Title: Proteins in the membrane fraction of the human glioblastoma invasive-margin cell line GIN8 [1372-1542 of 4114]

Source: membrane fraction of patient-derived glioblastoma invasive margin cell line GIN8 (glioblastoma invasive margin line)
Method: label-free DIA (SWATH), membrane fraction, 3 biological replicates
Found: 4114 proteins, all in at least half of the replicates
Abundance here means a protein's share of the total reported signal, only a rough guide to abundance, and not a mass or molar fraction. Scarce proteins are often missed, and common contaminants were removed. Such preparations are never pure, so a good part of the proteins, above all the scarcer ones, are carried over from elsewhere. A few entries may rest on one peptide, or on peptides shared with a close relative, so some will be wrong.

Mitochondrial-processing peptidase subunit beta (PMPCB): 0.012%, known location: mitochondrion; Alpha-centractin (ACTR1A): 0.012%, known location: cytoplasm and cytoskeleton; NADH dehydrogenase [ubiquinone] 1 beta subcomplex subunit 4 (NDUFB4): 0.012%, known location: mitochondrion; Phospholipid scramblase 1 (PLSCR1): 0.012%, known location: cell membrane and nucleus; Plasma alpha-L-fucosidase (FUCA2): 0.012%, known location: secreted; Microtubule-associated protein 1 light chain 3 beta 2 (MAP1LC3B2/MAP1LC3B): 0.012%, known location: cytoplasmic vesicle and autophagosome membrane; Superkiller complex protein 8 (SKIC8): 0.012%, known location: nucleus and cytoplasm; Ras-related protein Rab-11A (RAB11A): 0.012%, known location: cell membrane and endosome membrane; ATP-binding cassette sub-family C member 4 (ABCC4): 0.012%, known location: basolateral cell membrane and apical cell membrane; Transgelin (TAGLN): 0.012%, known location: cytoplasm; Enoyl-CoA delta isomerase 1, mitochondrial (ECI1): 0.012%, known location: mitochondrion; Glycogen phosphorylase, liver form (PYGL): 0.012%, known location: cytoplasm and cytosol; Phospholipid hydroperoxide glutathione peroxidase GPX4 (GPX4): 0.012%, known location: mitochondrion and cytoplasm; D-dopachrome decarboxylase (DDT): 0.012%, known location: cytoplasm; Proteasome assembly chaperone 1 (PSMG1): 0.012%, known location: cytoplasm and endoplasmic reticulum; Interferon-induced, double-stranded RNA-activated protein kinase (EIF2AK2): 0.012%, known location: cytoplasm and nucleus; Apolipoprotein L2 (APOL2): 0.012%, known location: cytoplasm; Perilipin-3 (PLIN3): 0.012%, known location: lipid droplet and endosome membrane; E3 ubiquitin-protein ligase SMURF2 (SMURF2): 0.012%, known location: nucleus and cytoplasm; Signal recognition particle receptor subunit alpha (SRPRA): 0.012%, known location: endoplasmic reticulum; Ubiquitin carboxyl-terminal hydrolase 10 (USP10): 0.012%, known location: cytoplasm and nucleus; Prefoldin subunit 3 (VBP1): 0.012%, known location: cytoplasm and nucleus; RNA-binding protein Musashi homolog 2 (MSI2): 0.012%, known location: cytoplasm; Coatomer subunit beta (COPB1): 0.012%, known location: cytoplasm and Golgi; BOS complex subunit NOMO1 (NOMO1): 0.012%, known location: endoplasmic reticulum; Septin-6 (SEPTIN6): 0.012%, known location: cytoplasm and cytoskeleton; Tubulin gamma-1 chain (TUBG1): 0.012%, known location: cytoplasm and cytoskeleton.
Transmembrane protein 14C (TMEM14C): 0.012%, known location: mitochondrion; Neurogenic locus notch homolog protein 2 (NOTCH2): 0.012%, known location: cell membrane and nucleus; Calmodulin-1 (CALM1/CALM2/CALM3): 0.012%, known location: cytoplasm and cytoskeleton; High mobility group protein B3 (HMGB3): 0.012%, known location: nucleus and chromosome; Choline transporter-like protein 2 (SLC44A2): 0.012%, known location: cell membrane and mitochondrion; Sorting nexin-2 (SNX2): 0.011%, known location: early endosome membrane and cell projection; NADH dehydrogenase [ubiquinone] 1 alpha subcomplex subunit 12 (NDUFA12): 0.011%, known location: mitochondrion; Tyrosine-protein kinase receptor UFO (AXL): 0.011%, known location: cell membrane; Guanylate-binding protein 2 (GBP2): 0.011%, known location: cytoplasmic vesicle membrane and Golgi; [F-actin]-monooxygenase MICAL2 (MICAL2): 0.011%, known location: nucleus and cytoplasm; ADP-ribosylation factor-like protein 1 (ARL1): 0.011%, known location: Golgi and membrane; Synaptobrevin homolog YKT6 (YKT6): 0.011%, known location: cytoplasm and cytosol; Delta(14)-sterol reductase LBR (LBR): 0.011%, known location: nucleus and endoplasmic reticulum; Dystroglycan 1 (DAG1): 0.011%, known location: secreted and extracellular space; NADH dehydrogenase [ubiquinone] iron-sulfur protein 8, mitochondrial (NDUFS8): 0.011%, known location: mitochondrion; Aldehyde dehydrogenase X, mitochondrial (ALDH1B1): 0.011%, known location: mitochondrion; Talin-2 (TLN2): 0.011%, known location: cytoplasm and cell junction; Oxysterol-binding protein-related protein 8 (OSBPL8): 0.011%, known location: endoplasmic reticulum and nucleus; Alpha-soluble NSF attachment protein (NAPA): 0.011%, known location: cell membrane; Kinesin light chain 1 (KLC1): 0.011%, known location: cell projection and growth cone; Cytochrome b-245 chaperone 1 (CYBC1): 0.011%, known location: endoplasmic reticulum; Ras-related protein Rap-2c (RAP2C): 0.011%, known location: cytoplasm and recycling endosome membrane; Dynein light chain roadblock-type 1 (DYNLRB1): 0.011%, known location: cytoplasm and cytoskeleton; Transcription elongation regulator 1 (TCERG1): 0.011%, known location: nucleus; Small ribosomal subunit protein uS17m (MRPS17): 0.011%, known location: mitochondrion; Protein PALS2 (PALS2): 0.011%, known location: membrane; Dynactin subunit 2 (DCTN2): 0.011%, known location: cytoplasm and cytoskeleton.
Ras GTPase-activating-like protein IQGAP3 (IQGAP3): 0.011%; Integrin alpha-11 (ITGA11): 0.011%, known location: membrane; WD repeat and FYVE domain-containing protein 1 (WDFY1): 0.011%, known location: early endosome; Inactive C-alpha-formylglycine-generating enzyme 2 (SUMF2): 0.011%, known location: endoplasmic reticulum; NADH dehydrogenase [ubiquinone] 1 alpha subcomplex subunit 6 (NDUFA6): 0.011%, known location: mitochondrion; Palmitoyltransferase ZDHHC20 (ZDHHC20): 0.011%, known location: Golgi and cell membrane; Mitogen-activated protein kinase kinase kinase 20 (MAP3K20): 0.011%, known location: cytoplasm and nucleus; Transmembrane emp24 domain-containing protein 1 (TMED1): 0.011%, known location: cell membrane and endoplasmic reticulum; Regulator of microtubule dynamics protein 1 (RMDN1): 0.011%, known location: cytoplasm and cytoskeleton; Protein Wnt-5a (WNT5A): 0.011%, known location: secreted and extracellular space; Vascular cell adhesion protein 1 (VCAM1): 0.011%, known location: cell membrane and secreted; Small ribosomal subunit protein mS29 (DAP3): 0.011%, known location: mitochondrion; Mannosyl-oligosaccharide glucosidase (MOGS): 0.011%, known location: endoplasmic reticulum; Ataxin-2-like protein (ATXN2L): 0.011%, known location: membrane and cytoplasm; Neudesin (NENF): 0.011%, known location: secreted and extracellular space; 26S proteasome non-ATPase regulatory subunit 12 (PSMD12): 0.011%; Ubiquitin recognition factor in ER-associated degradation protein 1 (UFD1): 0.011%, known location: nucleus and cytoplasm; Large ribosomal subunit protein mL63 (MRPL57): 0.011%, known location: mitochondrion; Small ribosomal subunit protein mS26 (MRPS26): 0.011%, known location: mitochondrion; Proteasome subunit beta type-3 (PSMB3): 0.011%, known location: cytoplasm and nucleus; Bis(monoacylglycero)phosphate synthase CLN5 (CLN5): 0.011%, known location: lysosome and membrane; SHC-transforming protein 1 (SHC1): 0.011%, known location: cytoplasm and cell junction; Vesicle-associated membrane protein 7 (VAMP7): 0.011%, known location: cytoplasmic vesicle and secretory vesicle membrane; Armadillo repeat-containing X-linked protein 3 (ARMCX3): 0.011%, known location: mitochondrion and cytoplasm; Eukaryotic translation initiation factor 3 subunit L (EIF3L): 0.011%, known location: cytoplasm; Protein SCO1 homolog, mitochondrial (SCO1): 0.011%, known location: mitochondrion; Dynamin-like GTPase OPA1, mitochondrial (OPA1): 0.011%, known location: mitochondrion.
Vitamin K epoxide reductase complex subunit 1-like protein 1 (VKORC1L1): 0.011%, known location: endoplasmic reticulum; Y-box-binding protein 3 (YBX3): 0.011%, known location: cytoplasm and nucleus; Alpha-(1,6)-fucosyltransferase (FUT8): 0.011%, known location: Golgi; Zinc transporter 6 (SLC30A6): 0.011%, known location: Golgi; Importin-7 (IPO7): 0.011%, known location: cytoplasm and nucleus; Lupus La protein (SSB): 0.011%, known location: nucleus; Large ribosomal subunit protein uL16m (MRPL16): 0.011%, known location: mitochondrion; Plexin-A1 (PLXNA1): 0.011%, known location: cell membrane; Programmed cell death protein 6 (PDCD6): 0.011%, known location: endoplasmic reticulum and cytoplasmic vesicle; Thyroid receptor-interacting protein 11 (TRIP11): 0.011%, known location: Golgi and cytoplasm; Dehydrogenase/reductase SDR family member 7B (DHRS7B): 0.011%, known location: endoplasmic reticulum; Protein YIPF3 (YIPF3): 0.011%, known location: cell membrane and cytoplasm; Dolichyl-phosphate beta-glucosyltransferase (ALG5): 0.011%, known location: endoplasmic reticulum; Proteasome subunit beta type-4 (PSMB4): 0.011%, known location: cytoplasm and nucleus; V-type proton ATPase subunit S1 (ATP6AP1): 0.011%, known location: endoplasmic reticulum and cytoplasmic vesicle; Hepatoma-derived growth factor (HDGF): 0.011%, known location: nucleus and cytoplasm; Secernin-1 (SCRN1): 0.011%, known location: cytoplasm; Cell cycle control protein 50A (TMEM30A): 0.011%, known location: membrane and cell membrane; Inorganic pyrophosphatase (PPA1): 0.011%, known location: cytoplasm; Small ribosomal subunit protein mS25 (MRPS25): 0.011%, known location: mitochondrion; Prostaglandin E synthase 2 (PTGES2): 0.011%, known location: Golgi and cytoplasm; Large ribosomal subunit protein mL39 (MRPL39): 0.011%, known location: mitochondrion; Patatin-like phospholipase domain-containing protein 6 (PNPLA6): 0.011%, known location: endoplasmic reticulum; Choline/ethanolaminephosphotransferase 1 (CEPT1): 0.011%, known location: endoplasmic reticulum and nucleus; Charged multivesicular body protein 1a (CHMP1A): 0.011%, known location: cytoplasm and endosome membrane; DnaJ homolog subfamily A member 1 (DNAJA1): 0.011%, known location: membrane and cytoplasm; Melanoma-associated antigen D2 (MAGED2): 0.011%.
Large ribosomal subunit protein mL38 (MRPL38): 0.011%, known location: mitochondrion; V-type proton ATPase subunit H (ATP6V1H): 0.011%, known location: cytoplasmic vesicle and clathrin-coated vesicle membrane; Tripeptidyl-peptidase 1 (TPP1): 0.011%, known location: lysosome and melanosome; Proteasome subunit beta type-7 (PSMB7): 0.011%, known location: cytoplasm and nucleus; Leucine--tRNA ligase, cytoplasmic (LARS1): 0.011%, known location: cytoplasm; Serum paraoxonase/arylesterase 2 (PON2): 0.011%, known location: membrane; Small ribosomal subunit protein uS3m (MRPS24): 0.011%, known location: mitochondrion; Charged multivesicular body protein 2a (CHMP2A): 0.011%, known location: late endosome membrane and nucleus; Neuropilin-2 (NRP2): 0.011%, known location: membrane and secreted; 26S proteasome non-ATPase regulatory subunit 3 (PSMD3): 0.011%; Protein kinase C and casein kinase substrate in neurons protein 3 (PACSIN3): 0.011%, known location: cytoplasm and cell membrane; Prolyl 4-hydroxylase subunit alpha-1 (P4HA1): 0.011%, known location: endoplasmic reticulum; E3 ubiquitin-protein ligase HUWE1 (HUWE1): 0.011%, known location: cytoplasm and nucleus; 6-phosphogluconate dehydrogenase, decarboxylating (PGD): 0.011%, known location: cytoplasm; GMP synthase [glutamine-hydrolyzing] (GMPS): 0.011%, known location: cytoplasm and cytosol; Tubulin beta-2A chain (TUBB2A): 0.011%, known location: cytoplasm and cytoskeleton; Heterogeneous nuclear ribonucleoprotein H3 (HNRNPH3): 0.011%, known location: nucleus; GTP:AMP phosphotransferase AK3, mitochondrial (AK3): 0.011%, known location: mitochondrion; Myelin protein zero-like protein 1 (MPZL1): 0.011%, known location: membrane; Actin-related protein 2/3 complex subunit 5-like protein (ARPC5L): 0.011%, known location: cytoplasm and cytoskeleton; Lumican (LUM): 0.011%, known location: secreted and extracellular space; Eukaryotic peptide chain release factor subunit 1 (ETF1): 0.011%, known location: cytoplasm; Vasodilator-stimulated phosphoprotein (VASP): 0.011%, known location: cytoplasm and cytoskeleton; DAZ-associated protein 1 (DAZAP1): 0.011%, known location: cytoplasm and nucleus; Multifunctional protein CAD (CAD): 0.011%, known location: cytoplasm and nucleus; Large ribosomal subunit protein mL37 (MRPL37): 0.011%, known location: mitochondrion; Ubiquitin carboxyl-terminal hydrolase 9X (USP9X): 0.011%, known location: cytoplasm and cytosol.
Tubulin-specific chaperone A (TBCA): 0.011%, known location: cytoplasm and cytoskeleton; Disintegrin and metalloproteinase domain-containing protein 9 (ADAM9): 0.011%, known location: cell membrane and secreted; CB1 cannabinoid receptor-interacting protein 1 (CNRIP1): 0.011%; Platelet-activating factor acetylhydrolase IB subunit alpha2 (PAFAH1B2): 0.01%, known location: cytoplasm; Serine palmitoyltransferase 3 (SPTLC3): 0.01%, known location: endoplasmic reticulum; Protein NipSnap homolog 1 (NIPSNAP1): 0.01%, known location: mitochondrion; 26S proteasome non-ATPase regulatory subunit 9 (PSMD9): 0.01%; Proton-coupled zinc antiporter SLC30A1 (SLC30A1): 0.01%, known location: cell membrane and basolateral cell membrane; Secretory carrier-associated membrane protein 1 (SCAMP1): 0.01%, known location: Golgi and recycling endosome membrane; DNA topoisomerase 2-alpha (TOP2A): 0.01%, known location: cytoplasm and nucleus; All-trans retinoic acid-induced differentiation factor (ATRAID): 0.01%, known location: nucleus and cell membrane; Vitamin K epoxide reductase complex subunit 1 (VKORC1): 0.01%, known location: endoplasmic reticulum; COP9 signalosome complex subunit 1 (GPS1): 0.01%, known location: cytoplasm and nucleus; Sorting nexin-6 (SNX6): 0.01%, known location: early endosome and early endosome membrane; CXADR-like membrane protein (CLMP): 0.01%, known location: cell junction and tight junction; Tensin-3 (TNS3): 0.01%, known location: cell junction and focal adhesion; Sodium bicarbonate cotransporter 3 (SLC4A7): 0.01%, known location: basolateral cell membrane and apical cell membrane; LIM and senescent cell antigen-like-containing domain protein 1 (LIMS1): 0.01%, known location: cell junction and focal adhesion; Transforming growth factor beta-1-induced transcript 1 protein (TGFB1I1): 0.01%, known location: cell junction and focal adhesion; Nucleolar RNA helicase 2 (DDX21): 0.01%, known location: nucleus and nucleolus; Scaffold protein ILK (ILK): 0.01%, known location: cell junction and focal adhesion; CUGBP Elav-like family member 1 (CELF1): 0.01%, known location: nucleus and cytoplasm; Glycine cleavage system H protein, mitochondrial (GCSH): 0.01%, known location: mitochondrion; Sec1 family domain-containing protein 2 (SCFD2): 0.01%; Small ribosomal subunit protein uS2m (MRPS2): 0.01%, known location: mitochondrion; Tropomodulin-3 (TMOD3): 0.01%, known location: cytoplasm and cytoskeleton; Large ribosomal subunit protein uL3m (MRPL3): 0.01%, known location: mitochondrion.
Heme oxygenase 2 (HMOX2): 0.01%, known location: microsome membrane and endoplasmic reticulum; Trimeric intracellular cation channel type B (TMEM38B): 0.01%, known location: endoplasmic reticulum; Valine--tRNA ligase (VARS1): 0.01%; [Pyruvate dehydrogenase [acetyl-transferring]]-phosphatase 1, mitochondrial (PDP1): 0.01%, known location: mitochondrion; Vesicle transport through interaction with t-SNAREs homolog 1B (VTI1B): 0.01%, known location: early endosome membrane and late endosome membrane; Small EDRK-rich factor 2 (SERF2): 0.01%; Nuclear pore complex protein Nup85 (NUP85): 0.01%, known location: nucleus and nuclear pore complex; Gamma-secretase subunit APH-1A (APH1A): 0.01%, known location: endoplasmic reticulum and Golgi; Large ribosomal subunit protein bL27m (MRPL27): 0.01%, known location: mitochondrion.